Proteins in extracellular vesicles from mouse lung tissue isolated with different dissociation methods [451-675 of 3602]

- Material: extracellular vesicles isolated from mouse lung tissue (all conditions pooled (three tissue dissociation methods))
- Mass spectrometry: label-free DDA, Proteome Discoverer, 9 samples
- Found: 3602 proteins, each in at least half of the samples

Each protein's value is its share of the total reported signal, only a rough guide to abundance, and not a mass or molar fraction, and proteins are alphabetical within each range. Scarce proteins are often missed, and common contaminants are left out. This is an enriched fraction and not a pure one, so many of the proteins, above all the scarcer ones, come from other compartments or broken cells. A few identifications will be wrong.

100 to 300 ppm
- Aars1 – Alanine--tRNA ligase, cytoplasmic | usual location: cytoplasm and nucleus
- Acadl – Long-chain specific acyl-CoA dehydrogenase, mitochondrial | usual location: mitochondrion
- Aco1 – Cytoplasmic aconitate hydratase | usual location: cytoplasm and cytosol
- Acsl4 – Long-chain-fatty-acid--CoA ligase 4 | usual location: mitochondrion and peroxisome
- Acsl5 – Long-chain-fatty-acid--CoA ligase 5 | usual location: mitochondrion and endoplasmic reticulum
- Acss1 – Acetyl-coenzyme A synthetase 2-like, mitochondrial | usual location: mitochondrion
- Actr2 – Actin-related protein 2 | usual location: cytoplasm and cytoskeleton
- Adam10 – Disintegrin and metalloproteinase domain-containing protein 10 | usual location: cell membrane and Golgi
- Adgre5 – Adhesion G protein-coupled receptor E5 | usual location: cell membrane and secreted
- Adss2 – Adenylosuccinate synthetase isozyme 2 | usual location: cytoplasm and mitochondrion
- Agpat3 – 1-acyl-sn-glycerol-3-phosphate acyltransferase gamma | usual location: endoplasmic reticulum and nucleus
- Agrn – Agrin | usual location: synapse and cell membrane
- Ahcy – Adenosylhomocysteinase | usual location: cytoplasm and melanosome
- Alcam – CD166 antigen | usual location: cell membrane and cell projection
- Aldh1l1 – Cytosolic 10-formyltetrahydrofolate dehydrogenase | usual location: cytoplasm and cytosol
- Aldoa – Fructose-bisphosphate aldolase A | usual location: cytoplasm and myofibril
- Alg11 – GDP-Man:Man(3)GlcNAc(2)-PP-Dol alpha-1,2-mannosyltransferase | usual location: endoplasmic reticulum
- Ano10 – Anoctamin-10 | usual location: cell membrane
- Ap1m1 – AP-1 complex subunit mu-1 | usual location: Golgi and cytoplasmic vesicle
- Appl2 – DCC-interacting protein 13-beta | usual location: early endosome membrane and nucleus
- Arhgap1 – Rho GTPase-activating protein 1 | usual location: cytoplasm
- Arpc2 – Actin-related protein 2/3 complex subunit 2 | usual location: cytoplasm and cytoskeleton
- Arpc4 – Actin-related protein 2/3 complex subunit 4 | usual location: cytoplasm and cytoskeleton
- Asap2 – Arf-GAP with SH3 domain, ANK repeat and PH domain-containing protein 2 | usual location: cytoplasm and Golgi
- Ass1 – Argininosuccinate synthase | usual location: cytoplasm and cytosol
- Atic – Bifunctional purine biosynthesis protein ATIC | usual location: cytoplasm and cytosol
- Atp1a2 – Sodium/potassium-transporting ATPase subunit alpha-2 | usual location: membrane and cell membrane
- Atp1b1 – Sodium/potassium-transporting ATPase subunit beta-1 | usual location: cell membrane and apical cell membrane
- Atp5pb – ATP synthase peripheral stalk subunit b, mitochondrial | usual location: mitochondrion
- Atp6v0a1 – V-type proton ATPase 116 kDa subunit a 1 | usual location: cytoplasmic vesicle and clathrin-coated vesicle membrane
- B2m – Beta-2-microglobulin | usual location: secreted
- Baiap2 – BAR/IMD domain-containing adapter protein 2 | usual location: cytoplasm and membrane
- Bst1 – ADP-ribosyl cyclase/cyclic ADP-ribose hydrolase 2 | usual location: cell membrane
- C5 – Complement C5 | usual location: secreted and target cell membrane
- Ca4 – Carbonic anhydrase 4 | usual location: cell membrane
- Calcrl – Calcitonin gene-related peptide type 1 receptor | usual location: cell membrane
- Calu – Calumenin | usual location: endoplasmic reticulum and Golgi
- Cand1 – Cullin-associated NEDD8-dissociated protein 1 | usual location: cytoplasm and nucleus
- Capns1 – Calpain small subunit 1 | usual location: cytoplasm and cell membrane
- Cask – Peripheral plasma membrane protein CASK | usual location: nucleus and cytoplasm
- Casq2 – Calsequestrin-2 | usual location: sarcoplasmic reticulum lumen
- Cav2 – Caveolin-2 | usual location: nucleus and cytoplasm
- Cct4 – T-complex protein 1 subunit delta | usual location: cytoplasm and melanosome
- Cct5 – T-complex protein 1 subunit epsilon | usual location: cytoplasm and cytoskeleton
- Cct7 – T-complex protein 1 subunit eta | usual location: cytoplasm
- Cd177 – CD177 antigen | usual location: cell membrane
- Cd9 – CD9 antigen | usual location: cell membrane and membrane
- Cers2 – Ceramide synthase 2 | usual location: endoplasmic reticulum
- Cfl1 – Cofilin-1 | usual location: nucleus and cytoplasm
- Chmp1b1 – Charged multivesicular body protein 1B1 | usual location: cytoplasm and cytosol
- Clic1 – Chloride intracellular channel protein 1 | usual location: nucleus and cytoplasm
- Clptm1 – Putative lipid scramblase CLPTM1 | usual location: membrane
- Cog8 – Conserved oligomeric Golgi complex subunit 8 | usual location: Golgi
- Copb1 – Coatomer subunit beta | usual location: cytoplasm and Golgi
- Copb2 – Coatomer subunit beta' | usual location: cytoplasm and cytosol
- Copg1 – Coatomer subunit gamma-1 | usual location: cytoplasm and cytosol
- Coro1a – Coronin-1A | usual location: cytoplasm and cytoskeleton
- Coro7 – Coronin-7 | usual location: Golgi and cytoplasmic vesicle
- Cox4i1 – Cytochrome c oxidase subunit 4 isoform 1, mitochondrial | usual location: mitochondrion
- Cox6c – Cytochrome c oxidase subunit 6C | usual location: mitochondrion
- Cpm – Carboxypeptidase M | usual location: cell membrane
- Creld1 – Protein disulfide isomerase Creld1 | usual location: membrane
- Crip2 – Cysteine-rich protein 2
- Cs – Citrate synthase, mitochondrial | usual location: mitochondrion
- Csnk2b – Casein kinase II subunit beta | usual location: nucleus
- Csrp1 – Cysteine and glycine-rich protein 1 | usual location: nucleus
- Ctnnb1 – Catenin beta-1 | usual location: cytoplasm and nucleus
- Ctps1 – CTP synthase 1 | usual location: cytoplasm and cytosol
- Cyb5b – Cytochrome b5 type B | usual location: mitochondrion
- Cyp1a1 – Cytochrome P450 1A1 | usual location: endoplasmic reticulum and mitochondrion
- Dad1 – Dolichyl-diphosphooligosaccharide--protein glycosyltransferase subunit DAD1 | usual location: endoplasmic reticulum
- Dag1 – Dystroglycan 1 | usual location: secreted and extracellular space
- Ddx39b – Spliceosome RNA helicase Ddx39b | usual location: nucleus and cytoplasm
- Diaph1 – Protein diaphanous homolog 1 | usual location: cell membrane and cell projection
- Dnajb11 – DnaJ homolog subfamily B member 11 | usual location: endoplasmic reticulum
- Dnm2 – Dynamin-2 | usual location: cytoplasm and cytoskeleton
- Dpp4 – Dipeptidyl peptidase 4 | usual location: secreted and cell membrane
- Dpysl3 – Dihydropyrimidinase-related protein 3 | usual location: cytoplasm and cell projection
- Ebp – 3-beta-hydroxysteroid-Delta(8),Delta(7)-isomerase | usual location: endoplasmic reticulum and nucleus
- Eea1 – Early endosome antigen 1 | usual location: cytoplasm and early endosome membrane
- Eif3c – Eukaryotic translation initiation factor 3 subunit C | usual location: cytoplasm
- Eif4a2 – Eukaryotic initiation factor 4A-II
- Eif4a3 – Eukaryotic initiation factor 4A-III | usual location: nucleus and cytoplasm
- Elapor1 – Endosome/lysosome-associated apoptosis and autophagy regulator 1 | usual location: cell membrane and late endosome membrane
- Eno1 – Alpha-enolase | usual location: cytoplasm and cell membrane
- Entpd1 – Ectonucleoside triphosphate diphosphohydrolase 1 | usual location: membrane and caveola
- Eprs1 – Bifunctional glutamate/proline--tRNA ligase | usual location: cytoplasm and cytosol
- Erap1 – Endoplasmic reticulum aminopeptidase 1 | usual location: endoplasmic reticulum
- Ergic1 – Endoplasmic reticulum-Golgi intermediate compartment protein 1 | usual location: endoplasmic reticulum and Golgi
- Erlec1 – Endoplasmic reticulum lectin 1 | usual location: endoplasmic reticulum
- Evpl – Envoplakin | usual location: cell junction and desmosome
- F11r – Junctional adhesion molecule A | usual location: cell junction and tight junction
- Fam177a1 – Protein FAM177A1
- Fblim1 – Filamin-binding LIM protein 1 | usual location: cell junction and focal adhesion
- Fkbp4 – Peptidyl-prolyl cis-trans isomerase FKBP4 | usual location: cytoplasm and cytosol
- Flot2 – Flotillin-2 | usual location: cell membrane and membrane
- Gpx1 – Glutathione peroxidase 1 | usual location: cytoplasm and mitochondrion
- Gpx4 – Phospholipid hydroperoxide glutathione peroxidase GPX4 | usual location: mitochondrion and cytoplasm
- H1-2 – Histone H1.2 | usual location: nucleus and chromosome
- Hacd3 – Very-long-chain (3R)-3-hydroxyacyl-CoA dehydratase 3 | usual location: endoplasmic reticulum
- Hm13 – Signal peptide peptidase | usual location: endoplasmic reticulum and membrane
- Hnrnpl – Heterogeneous nuclear ribonucleoprotein L | usual location: nucleus and nucleoplasm
- Hnrnpm – Heterogeneous nuclear ribonucleoprotein M | usual location: nucleus
- Hpx – Hemopexin | usual location: secreted
- Hsd17b4 – Peroxisomal multifunctional enzyme type 2 | usual location: peroxisome
- Hspa4l – Heat shock 70 kDa protein 4L | usual location: cytoplasm and nucleus
- Iars1 – Isoleucine--tRNA ligase, cytoplasmic | usual location: cytoplasm and cytosol
- Ifitm3 – Interferon-induced transmembrane protein 3 | usual location: cell membrane and late endosome membrane
- Inpp5a – Inositol polyphosphate-5-phosphatase A | usual location: cell membrane and cell projection
- Itgam – Integrin alpha-M | usual location: cell membrane and membrane raft
- Itgb3 – Integrin beta-3 | usual location: cell membrane and cell projection
- Itm2b – Integral membrane protein 2B | usual location: Golgi and cell membrane
- Itpr1 – Inositol 1,4,5-trisphosphate-gated calcium channel ITPR1 | usual location: endoplasmic reticulum and cytoplasmic vesicle
- Itpr3 – Inositol 1,4,5-trisphosphate-gated calcium channel ITPR3 | usual location: endoplasmic reticulum and cytoplasmic vesicle
- Klc4 – Kinesin light chain 4 | usual location: cytoplasm and cytoskeleton
- Kras – GTPase KRas | usual location: cell membrane and endomembrane system
- Lama2 – Laminin subunit alpha-2 | usual location: secreted and extracellular space
- Lamp2 – Lysosome-associated membrane glycoprotein 2 | usual location: lysosome and endosome membrane
- Lamp3 – Lysosome-associated membrane glycoprotein 3 | usual location: cell surface and lysosome
- Ldha – L-lactate dehydrogenase A chain | usual location: cytoplasm
- Lpl – Lipoprotein lipase | usual location: cell membrane and secreted
- Lrpap1 – Alpha-2-macroglobulin receptor-associated protein | usual location: rough endoplasmic reticulum lumen and endoplasmic reticulum
- Lrrn4 – Leucine-rich repeat neuronal protein 4 | usual location: membrane
- Ltbp1 – Latent-transforming growth factor beta-binding protein 1 | usual location: secreted and extracellular space
- Lyn – Tyrosine-protein kinase Lyn | usual location: cell membrane and nucleus
- Lypla1 – Acyl-protein thioesterase 1 | usual location: cytoplasm and cell membrane
- Lyz1 – Lysozyme C-1 | usual location: secreted
- Man2a1 – Alpha-mannosidase 2 | usual location: Golgi
- Manf – Mesencephalic astrocyte-derived neurotrophic factor | usual location: secreted and endoplasmic reticulum
- Marcks – Myristoylated alanine-rich C-kinase substrate | usual location: cell membrane and cytoplasm
- Mcam – Cell surface glycoprotein MUC18 | usual location: membrane
- Mlec – Malectin | usual location: endoplasmic reticulum
- Mpst – 3-mercaptopyruvate sulfurtransferase | usual location: cytoplasm and mitochondrion
- Napsa – Napsin-A | usual location: secreted
- Naxd – ATP-dependent (S)-NAD(P)H-hydrate dehydratase | usual location: mitochondrion
- Ncln – BOS complex subunit NCLN | usual location: endoplasmic reticulum
- Ncstn – Nicastrin | usual location: membrane and cytoplasmic vesicle membrane
- Ndufb10 – NADH dehydrogenase [ubiquinone] 1 beta subcomplex subunit 10 | usual location: mitochondrion
- Nid1 – Nidogen-1 | usual location: secreted and extracellular space
- Npepps – Puromycin-sensitive aminopeptidase | usual location: cytoplasm and cytosol
- Nqo1 – NAD(P)H dehydrogenase [quinone] 1 | usual location: cytoplasm and cytosol
- Nsf – Vesicle-fusing ATPase | usual location: cytoplasm
- Parva – Alpha-parvin | usual location: cell junction and focal adhesion
- Patj – InaD-like protein | usual location: cell junction and tight junction
- Pdcd6 – Programmed cell death protein 6 | usual location: endoplasmic reticulum and cytoplasmic vesicle
- Pfkl – ATP-dependent 6-phosphofructokinase, liver type | usual location: cytoplasm
- Pgap1 – GPI inositol-deacylase | usual location: endoplasmic reticulum
- Pgd – 6-phosphogluconate dehydrogenase, decarboxylating | usual location: cytoplasm
- Pitpna – Phosphatidylinositol transfer protein alpha isoform | usual location: cytoplasm and nucleus
- Pkp2 – Plakophilin-2 | usual location: nucleus and cell junction
- Plaa – Phospholipase A-2-activating protein | usual location: nucleus and cytoplasm
- Plxnb2 – Plexin-B2 | usual location: cell membrane
- Ppp2cb – Serine/threonine-protein phosphatase 2A catalytic subunit beta isoform | usual location: cytoplasm and nucleus
- Ppp6r1 – Serine/threonine-protein phosphatase 6 regulatory subunit 1 | usual location: cytoplasm
- Prdx2 – Peroxiredoxin-2 | usual location: cytoplasm
- Prkacb – cAMP-dependent protein kinase catalytic subunit beta | usual location: cytoplasm and cell membrane
- Prkar2a – cAMP-dependent protein kinase type II-alpha regulatory subunit | usual location: cytoplasm and cell membrane
- Prkdc – DNA-dependent protein kinase catalytic subunit | usual location: nucleus and nucleolus
- Psap – Prosaposin | usual location: secreted and lysosome
- Psma2 – Proteasome subunit alpha type-2 | usual location: cytoplasm and nucleus
- Psmb4 – Proteasome subunit beta type-4 | usual location: cytoplasm and nucleus
- Psmb5 – Proteasome subunit beta type-5 | usual location: cytoplasm and nucleus
- Psmb6 – Proteasome subunit beta type-6 | usual location: cytoplasm and nucleus
- Psmd13 – 26S proteasome non-ATPase regulatory subunit 13
- Psmd2 – 26S proteasome non-ATPase regulatory subunit 2
- Ptgfrn – Prostaglandin F2 receptor negative regulator | usual location: endoplasmic reticulum and Golgi
- Ptpn12 – Tyrosine-protein phosphatase non-receptor type 12 | usual location: cytoplasm and cell junction
- Ptprc – Receptor-type tyrosine-protein phosphatase C | usual location: cell membrane and membrane raft
- Pygb – Glycogen phosphorylase, brain form
- Rab2a – Ras-related protein Rab-2A | usual location: endoplasmic reticulum and melanosome
- Rab5a – Ras-related protein Rab-5A | usual location: cell membrane and early endosome membrane
- Rhog – Rho-related GTP-binding protein RhoG | usual location: cell membrane
- Rock2 – Rho-associated protein kinase 2 | usual location: cytoplasm and cell membrane
- Rplp0 – Large ribosomal subunit protein uL10 | usual location: nucleus and cytoplasm
- Rps12 – Small ribosomal subunit protein eS12 | usual location: nucleus and nucleolus
- Rps15a – Small ribosomal subunit protein uS8 | usual location: cytoplasm and nucleus
- Rps2 – Small ribosomal subunit protein uS5 | usual location: cytoplasm and nucleus
- Rpsa – Small ribosomal subunit protein uS2 | usual location: cell membrane and cytoplasm
- Sars1 – Serine--tRNA ligase, cytoplasmic | usual location: cytoplasm and nucleus
- Sec62 – Translocation protein SEC62 | usual location: endoplasmic reticulum
- Septin4 – Septin-4 | usual location: cytoplasm and cell projection
- Septin7 – Septin-7 | usual location: cytoplasm and chromosome
- Septin8 – Septin-8 | usual location: cytoplasm and cytoskeleton
- Sf3b3 – Splicing factor 3B subunit 3 | usual location: nucleus
- Slc25a3 – Solute carrier family 25 member 3 | usual location: mitochondrion
- Slc25a4 – ADP/ATP translocase 1 | usual location: mitochondrion and membrane
- Slco2a1 – Solute carrier organic anion transporter family member 2A1 | usual location: cell membrane and basal cell membrane
- Snd1 – Staphylococcal nuclease domain-containing protein 1 | usual location: cytoplasm and nucleus
- Sntb2 – Beta-2-syntrophin | usual location: membrane and cytoplasmic vesicle
- Sparc – SPARC | usual location: secreted and extracellular space
- Spcs3 – Signal peptidase complex subunit 3 | usual location: endoplasmic reticulum
- Src – Proto-oncogene tyrosine-protein kinase Src | usual location: cell membrane and mitochondrion
- Srp54 – Signal recognition particle subunit SRP54 | usual location: nucleus and cytoplasm
- Srrt – Serrate RNA effector molecule homolog | usual location: nucleus and nucleoplasm
- Ssr1 – Translocon-associated protein subunit alpha | usual location: endoplasmic reticulum
- Ssr4 – Translocon-associated protein subunit delta | usual location: endoplasmic reticulum
- Stom – Stomatin | usual location: cell membrane and cytoplasm
- Susd2 – Sushi domain-containing protein 2 | usual location: cell membrane
- Syngr2 – Synaptogyrin-2 | usual location: cytoplasmic vesicle membrane and cytoplasmic vesicle
- Tacstd2 – Tumor-associated calcium signal transducer 2 | usual location: membrane
- Taldo1 – Transaldolase | usual location: nucleus and cytoplasm
- Taok3 – Serine/threonine-protein kinase TAO3 | usual location: cytoplasm and cell membrane
- Tars1 – Threonine--tRNA ligase 1, cytoplasmic | usual location: cytoplasm
- Tecr – Very-long-chain enoyl-CoA reductase | usual location: endoplasmic reticulum
- Tep1 – Telomerase protein component 1 | usual location: nucleus and chromosome
- Tm9sf3 – Transmembrane 9 superfamily member 3 | usual location: membrane
- Tmed4 – Transmembrane emp24 domain-containing protein 4 | usual location: endoplasmic reticulum
- Tmem205 – Transmembrane protein 205 | usual location: membrane
- Tmem30a – Cell cycle control protein 50A | usual location: membrane and cell membrane
- Tmx3 – Protein disulfide-isomerase TMX3 | usual location: endoplasmic reticulum
- Tpm2 – Tropomyosin beta chain | usual location: cytoplasm and cytoskeleton
- Tpm4 – Tropomyosin alpha-4 chain | usual location: cytoplasm and cytoskeleton
- Tram1 – Translocating chain-associated membrane protein 1 | usual location: endoplasmic reticulum
- Tsnax – Translin-associated protein X | usual location: cytoplasm and perinuclear region
- Ube2v2 – Ubiquitin-conjugating enzyme E2 variant 2
- Uqcrq – Cytochrome b-c1 complex subunit 8 | usual location: mitochondrion
- Usp9x – Ubiquitin carboxyl-terminal hydrolase 9X | usual location: cytoplasm and cytosol
- Vars1 – Valine--tRNA ligase
- Vasp – Vasodilator-stimulated phosphoprotein | usual location: cytoplasm and cytoskeleton
- Vat1 – Synaptic vesicle membrane protein VAT-1 homolog | usual location: cytoplasm and mitochondrion
- Vnn1 – Pantetheinase | usual location: cell membrane
- Vsnl1 – Visinin-like protein 1
- Xdh – Xanthine dehydrogenase/oxidase | usual location: cytoplasm and peroxisome
- Xpo1 – Exportin-1 | usual location: cytoplasm and nucleus
- Zmpste24 – CAAX prenyl protease 1 homolog | usual location: endoplasmic reticulum and nucleus